== tif1a, translation initiation factor aIF-1 (SUI1 protein, bacterial-type IF3, Haloferax volcanii ==

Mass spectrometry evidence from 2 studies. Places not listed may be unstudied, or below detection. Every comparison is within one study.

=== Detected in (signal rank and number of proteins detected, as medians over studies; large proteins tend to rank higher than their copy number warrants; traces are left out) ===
- cultured cells	#860 of 2200 (1 study)

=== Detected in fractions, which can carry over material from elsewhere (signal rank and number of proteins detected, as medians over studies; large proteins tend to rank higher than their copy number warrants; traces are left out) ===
- cultured cells, membranes	#380 of 2200 (1 study)
- cultured cells, soluble fraction	#410 of 2200 (1 study)